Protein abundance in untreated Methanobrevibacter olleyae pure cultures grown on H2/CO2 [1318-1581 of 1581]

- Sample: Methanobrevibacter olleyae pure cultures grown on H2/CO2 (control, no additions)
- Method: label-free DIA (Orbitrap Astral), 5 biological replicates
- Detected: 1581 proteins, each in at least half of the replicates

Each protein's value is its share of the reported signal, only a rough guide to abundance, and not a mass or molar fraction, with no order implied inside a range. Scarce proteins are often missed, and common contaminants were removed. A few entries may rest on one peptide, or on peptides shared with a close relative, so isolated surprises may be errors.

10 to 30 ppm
atwA (Methyl coenzyme M reductase system, component A2); bioD (ATP-dependent dethiobiotin synthetase BioD); cobB (NAD-dependent protein deacetylase); cobQ (Probable cobyric acid synthase); E7Z75_00510 (Molybdopterin molybdotransferase MoeA); E7Z75_00820 (Uncharacterized protein); E7Z75_01310 (Uncharacterized protein); E7Z75_01845 (Ribosome biogenesis/translation initiation ATPase RLI); E7Z75_02005 (ATP-binding protein); E7Z75_02085 (Lrp/AsnC family transcriptional regulator); E7Z75_02330 (Hydrogenase expression/formation protein); E7Z75_03265 (4Fe-4S dicluster domain-containing protein); E7Z75_03365 (Zinc ribbon domain-containing protein); E7Z75_04270 (Uncharacterized protein); E7Z75_04415 (PIN domain-containing protein); E7Z75_04510 (acetate--CoA ligase (ADP-forming)); E7Z75_04920 (Aspartokinase); E7Z75_05070 (Radical SAM protein).
E7Z75_05280 (Helix-turn-helix domain-containing protein); E7Z75_05485 (DNA-binding protein); E7Z75_05950 (Rubrerythrin family protein); E7Z75_06645 (peptidylprolyl isomerase); E7Z75_06955 (Big-1 domain-containing protein); E7Z75_07125 (Hydrolase TatD); E7Z75_07255 (Fumarate hydratase); E7Z75_07285 (Pyruvate synthase subunit PorD); E7Z75_07510 (DUF354 domain-containing protein); E7Z75_08020 (CBS domain-containing protein); E7Z75_08570 (Nickel import system ATP-binding protein NikD); E7Z75_08575 (ATP-binding cassette domain-containing protein); hemA (Glutamyl-tRNA reductase); mobA (Probable molybdenum cofactor guanylyltransferase); nudC (NAD(+) diphosphatase); polC (DNA polymerase II large subunit); priS (DNA primase small subunit PriS); rnhB (Ribonuclease HII).
rnp2 (Ribonuclease P protein component 2); rnp3 (Ribonuclease P protein component 3); rnp4 (Ribonuclease P protein component 4); rqcH (Archaeal Rqc2 homolog aRqcH); SAMN02910297_00009 (Acetyltransferase (Isoleucine patch superfamily)); SAMN02910297_00102 (Nucleolar protein 56); SAMN02910297_00131 (Succinylglutamate desuccinylase/Aspartoacylase catalytic domain-containing protein); SAMN02910297_00170 (Solute:Na+ symporter, SSS family); SAMN02910297_00185 (Ribosomal-protein-alanine N-acetyltransferase); SAMN02910297_00264 (N-acetyl-alpha-D-glucosaminyl L-malate synthase BshA); SAMN02910297_00303 (Methyl-coenzyme M reductase subunit gamma); SAMN02910297_00309 (F420-non-reducing hydrogenase iron-sulfur subunit); SAMN02910297_00360 (Protein archease); SAMN02910297_00382 (tRNA methyltransferase subunit); SAMN02910297_00418 (4Fe-4S ferredoxin); SAMN02910297_00516 (Uncharacterized protein); SAMN02910297_00579 (NADPH:quinone reductase); SAMN02910297_00584 (Glycosyl transferase GT2 family).
SAMN02910297_00594 (Glycosyl transferase GT2 family); SAMN02910297_00595 (Exopolysaccharide biosynthesis polyprenyl glycosylphosphotransferase); SAMN02910297_00626 (Transcriptional regulator, LytTR family); SAMN02910297_00658 (Homoserine O-acetyltransferase); SAMN02910297_00659 (Amidohydrolase); SAMN02910297_00664 (N-carbamoyl-D-amino acid amidohydrolase AguB); SAMN02910297_00707 (Peptidase U32 family); SAMN02910297_00717 (Lipopolysaccharide transport system ATP-binding protein); SAMN02910297_00718 (Lipopolysaccharide transport system permease protein); SAMN02910297_00750 (Nitroreductase); SAMN02910297_00820 (Prephenate dehydrogenase); SAMN02910297_00881 (ATP-grasp domain-containing protein); SAMN02910297_00897 (Fumarate hydratase subunit alpha); SAMN02910297_00901 (DUF3100 domain-containing protein); SAMN02910297_00903 (Putative HTH-type transcriptional regulatory protein SAMN02910297_00903); SAMN02910297_00929 (TPR repeat-containing protein); SAMN02910297_00952 (Adhesin-like protein); SAMN02910297_00965 (Predicted dinucleotide-utilizing enzyme of the ThiF/HesA family).
SAMN02910297_00974 (Cobalamin biosynthesis protein CbiM); SAMN02910297_01002 (Radical SAM domain-containing protein); SAMN02910297_01026 (KEOPS complex subunit Pcc1); SAMN02910297_01028 (DUF3194 domain-containing protein); SAMN02910297_01037 (Digeranylgeranylglycerophospholipid reductase); SAMN02910297_01081 (DNA-binding transcriptional regulator, MarR family); SAMN02910297_01083 (Multimeric flavodoxin WrbA); SAMN02910297_01091 (RNA methylase); SAMN02910297_01103 (3-oxoacyl-(Acyl-carrier-protein) reductase FabG); SAMN02910297_01120 (2,5-diamino-6-(ribosylamino)-4(3H)-pyrimidinone 5'-phosphate reductase); SAMN02910297_01142 (Phosphorylcholine metabolism protein LicD); SAMN02910297_01143 (LicD family protein); SAMN02910297_01162 (Cell division ATPase MinD); SAMN02910297_01168 (Metal binding domain of Ada); SAMN02910297_01174 (Tocopherol cyclase); SAMN02910297_01177 (Methanogeneis marker protein 8); SAMN02910297_01231 (Energy-converting hydrogenase A subunit J); SAMN02910297_01235 (Energy-converting hydrogenase A subunit F).
SAMN02910297_01273 (DUF447 family protein); SAMN02910297_01286 (Uncharacterized ArCR, COG2043); SAMN02910297_01325 (Polysaccharide biosynthesis protein); SAMN02910297_01335 (Barstar (Barnase inhibitor)); SAMN02910297_01371 (Putative methylase); SAMN02910297_01377 (Putative membrane protein); SAMN02910297_01402 (ATPase); SAMN02910297_01454 (Glycosyltransferase involved in cell wall bisynthesis); SAMN02910297_01473 (CoB--CoM heterodisulfide reductase iron-sulfur subunit A); SAMN02910297_01518 (Biotin synthase); SAMN02910297_01526 (Glyoxylase, beta-lactamase superfamily II); SAMN02910297_01529 (Lysylphosphatidylglycerol synthase TM region); SAMN02910297_01532 (Potassium channel protein); SAMN02910297_01541 (tRNA-Thr(GGU) m(6)t(6)A37 methyltransferase TsaA); SAMN02910297_01548 (Uncharacterized protein); SAMN02910297_01583 (SpoVT-AbrB domain-containing protein); SAMN02910297_01605 (Uncharacterized protein); SAMN02910297_01617 (Uncharacterized membrane protein SpoIIM, required for sporulation).
SAMN02910297_01695 (Uncharacterized protein); SAMN02910297_01708 (DNA-binding transcriptional regulator, MarR family); SAMN02910297_01733 (ParE toxin of type II toxin-antitoxin system, parDE); SAMN02910297_01734 (Uncharacterized protein); SAMN02910297_01753 (Uncharacterized protein); SAMN02910297_01756 (DNA-(apurinic or apyrimidinic site) lyase); SAMN02910297_01770 (Sugar phosphate isomerase/epimerase); SAMN02910297_01789 ('Cold-shock' DNA-binding domain-containing protein); SAMN02910297_01803 (H/ACA RNA-protein complex component Gar1); thiI (Probable tRNA sulfurtransferase); tiaS (tRNA(Ile2) 2-agmatinylcytidine synthetase TiaS); truA (tRNA pseudouridine synthase A); xth (Exodeoxyribonuclease III); YLM1_0078 (Na+-dependent transporter SNF family); YLM1_0079 (Na+-dependent transporter SNF family); YLM1_0087 (Oxidoreductase aldo/keto reductase family); YLM1_0100 (Transcriptional regulator); YLM1_0182 (Peptidyl-tRNA hydrolase).
YLM1_0185 (Aspartate/glutamate/uridylate kinase); YLM1_0212 (Uncharacterized protein); YLM1_0368 (FHA domain-containing protein); YLM1_0379 (Archaeal ATPase); YLM1_0382 (Archaeal ATPase); YLM1_0490 (Uncharacterized protein); YLM1_0493 (Oxidoreductase aldo/keto reductase family); YLM1_0521 (Uncharacterized protein); YLM1_0542 (Nitroreductase family protein); YLM1_0574 (Peptidase C39 family); YLM1_0588 (Uncharacterized protein); YLM1_0641 (Adhesin-like protein); YLM1_0671 (Uncharacterized protein); YLM1_0701 (Zinc-ribbon domain-containing protein); YLM1_0743 (Oxidoreductase aldo/keto reductase family); YLM1_0746 (Uncharacterized protein); YLM1_0752 (PD-(D/E)XK nuclease superfamily protein); YLM1_0753 (DNA 3'-5' helicase).
YLM1_0815 (Heavy metal translocating P-type ATPase); YLM1_0880 (Uncharacterized protein); YLM1_0881 (sulfopyruvate decarboxylase); YLM1_0942 (tRNA (guanine(10)-N(2))-dimethyltransferase); YLM1_0964 (DUF1848 domain-containing protein); YLM1_1108 (Methyl-coenzyme M reductase subunit beta); YLM1_1266 (Adhesin-like protein); YLM1_1309 (ATPase); YLM1_1310 (Endonuclease IV); YLM1_1333 (Uncharacterized protein); YLM1_1335 (Glycosyltransferase RgtA/B/C/D-like domain-containing protein); YLM1_1337 (Glycosyl transferase GT4 family); YLM1_1474 (GNAT family acetyltransferase); YLM1_1590 (Adhesin-like protein); YLM1_1644 (Glycosyl transferase GT2 family); YLM1_1786 (Hef nuclease).

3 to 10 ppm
E7Z75_00310 (Aldo/keto reductase); E7Z75_00395 (DUF1743 domain-containing protein); E7Z75_01910 (4Fe-4S dicluster domain-containing protein); E7Z75_02490 (NAD(P)H-dependent oxidoreductase); E7Z75_02985 (Uncharacterized protein); E7Z75_05380 (Multidrug-efflux transporter); E7Z75_06305 (AMP-binding protein); E7Z75_06330 (Adenosylcobinamide amidohydrolase); E7Z75_06530 (DUF655 domain-containing protein); E7Z75_06580 (NADH-dependent flavin oxidoreductase); E7Z75_06760 (Uncharacterized protein).
E7Z75_06925 (Methionine aminopeptidase); galU (UTP--glucose-1-phosphate uridylyltransferase); priL (DNA primase large subunit PriL); rpo12 (DNA-directed RNA polymerase subunit Rpo12); SAMN02910297_00011 (Glycosyl transferase GT4 family); SAMN02910297_00021 (Iron ABC transporter ATP-binding protein); SAMN02910297_00147 (Oxidoreductase aldo/keto reductase family); SAMN02910297_00186 (UPF0146 protein SAMN02910297_00186); SAMN02910297_00221 (Archaetidylserine decarboxylase); SAMN02910297_00352 (Methylated-DNA-[protein]-cysteine S-methyltransferase); SAMN02910297_00426 (Biopolymer transport protein ExbB/TolQ).
SAMN02910297_00458 (Helix-turn-helix); SAMN02910297_00487 (Uncharacterized protein); SAMN02910297_00570 (4Fe-4S ferredoxin iron-sulfur binding domain-containing protein); SAMN02910297_00571 (NADPH:quinone reductase); SAMN02910297_00593 (Glycosyl transferase GT2 family); SAMN02910297_00667 (Membrane protein implicated in regulation of membrane protease activity); SAMN02910297_00702 (4Fe-4S binding domain-containing protein); SAMN02910297_00709 (Uri superfamily endonuclease); SAMN02910297_00774 (NitT/TauT family transport system permease protein); SAMN02910297_00825 (ABC transporter ATP-binding protein); SAMN02910297_00836 (Coenzyme F420:L-glutamate ligase-like domain-containing protein).
SAMN02910297_00868 (Threonine dehydrogenase); SAMN02910297_00873 (Adhesin-like protein); SAMN02910297_00909 (Proteasome lid subunit RPN8/RPN11, contains Jab1/MPN metalloenzyme (JAMM) motif); SAMN02910297_00917 (Adhesin-like protein); SAMN02910297_00923 (DUF2304 domain-containing protein); SAMN02910297_00941 (Biopolymer transport protein ExbB/TolQ); SAMN02910297_00951 (Poly-gamma-glutamate synthesis protein (Capsule biosynthesis protein)); SAMN02910297_00997 (Sulfur carrier protein); SAMN02910297_00998 (Damage-control phosphatase ARMT1-like metal-binding domain-containing protein); SAMN02910297_01036 (AraC-type DNA-binding protein); SAMN02910297_01080 (MatE efflux family protein).
SAMN02910297_01089 (Carbamoyl-phosphate synthase); SAMN02910297_01116 (Methyltransferase domain-containing protein); SAMN02910297_01138 (CDP-glycerol glycerophosphotransferase); SAMN02910297_01237 (Energy-converting hydrogenase A subunit D); SAMN02910297_01244 (Adhesin-like protein); SAMN02910297_01246 (DNA repair protein); SAMN02910297_01266 (TldD protein); SAMN02910297_01415 (Cell wall biosynthesis protein UDP-glycosyltransferase family); SAMN02910297_01422 (Cation diffusion facilitator family transporter); SAMN02910297_01424 (Radical SAM superfamily enzyme YgiQ, UPF0313 family); SAMN02910297_01440 (Uncharacterized protein).
SAMN02910297_01545 (Uncharacterized protein, YigZ family); SAMN02910297_01569 (ribonuclease III); SAMN02910297_01634 (O-acetylhomoserine (Thiol)-lyase); SAMN02910297_01641 (Metallo-beta-lactamase superfamily protein); SAMN02910297_01699 (Serine/threonine transporter); SAMN02910297_01731 (tRNA-t(6)A37 methylthiotransferase); SAMN02910297_01780 (CRISPR-associated protein TIGR02710 family); SAMN02910297_01810 (RecJ-like exonuclease); SAMN02910297_01812 (Glycosyl transferase GT2 family); SAMN02910297_01814 (Radical SAM superfamily enzyme YgiQ, UPF0313 family); SAMN02910297_01828 (Uncharacterized protein).
surE (5'-nucleotidase SurE); taw2 (tRNA(Phe) (4-demethylwyosine(37)-C(7)) aminocarboxypropyltransferase); uppP (Undecaprenyl-diphosphatase); YLM1_0001 (CAAX amino terminal protease family protein); YLM1_0173 (GNAT family acetyltransferase); YLM1_0191 (Archaeal fibrillarin-like protein HcgG); YLM1_0192 (Adhesin-like protein); YLM1_0246 (Peptidase U32 family); YLM1_0260 (NfeD-like C-terminal domain-containing protein); YLM1_0299 (LytTr DNA-binding domain-containing protein); YLM1_0384 (ATPase).
YLM1_0504 (Uncharacterized protein); YLM1_0548 (DUF2283 domain-containing protein); YLM1_0754 (DEAD/DEAH box helicase domain-containing protein); YLM1_0756 (Exonuclease-like protein); YLM1_0789 (Adhesin-like protein); YLM1_0821 (Ferrous iron transport protein B); YLM1_0856 (Transporter MIP family); YLM1_0924 (Adhesin-like protein); YLM1_0933 (Ketoisovalerate ferredoxin oxidoreductase alpha subunit VorA); YLM1_1035 (CRISPR-associated protein Cas4); YLM1_1237 (Amino acid ABC transporter permease protein).
YLM1_1262 (Cation-transporting P-type ATPase); YLM1_1404 (PP-loop family protein); YLM1_1528 (MFS transporter); YLM1_1544 (Peptidase M50 family); YLM1_1630 (GNAT family acetyltransferase).

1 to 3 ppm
cobI (Precorrin-2 C(20)-methyltransferase); E7Z75_04480 (Thymidylate synthase); E7Z75_05550 (Sporulation protein); frhB (Coenzyme F420 hydrogenase subunit beta); SAMN02910297_01741 (Pyruvate formate lyase activating enzyme); YLM1_0163 (Zinc-ribbon domain-containing protein); YLM1_0196 (Hmd co-occurring protein HcgC); YLM1_0360 (Uncharacterized protein); YLM1_0424 (Adhesin-like protein); YLM1_1466 (Potassium uptake protein TrkH family).

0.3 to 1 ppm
E7Z75_05625 (Histone family protein).